## Staphylococcus aureus Sensor protein kinase GraS (graS)

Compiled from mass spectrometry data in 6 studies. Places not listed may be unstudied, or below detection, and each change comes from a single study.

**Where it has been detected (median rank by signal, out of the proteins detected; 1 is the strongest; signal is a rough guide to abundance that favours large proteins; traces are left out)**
• cultured cells	no. 1100 of 1800 (4 studies, 940 to 1200)

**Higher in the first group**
• growth in milk vs growth on BHI [Staphylococcus aureus JE2 (MRSA) cultures grown on agar]: quantified only in Milk (n=5)
• growth in milk vs growth on bovine serum [Staphylococcus aureus JE2 (MRSA) cultures grown on agar]: quantified only in Milk (n=5)

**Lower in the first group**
• monensin-resistant mutant 4 vs susceptible parent strain [Staphylococcus aureus USA300 JE2 strains grown in Mueller-Hinton broth]: 1.3-fold (n=2)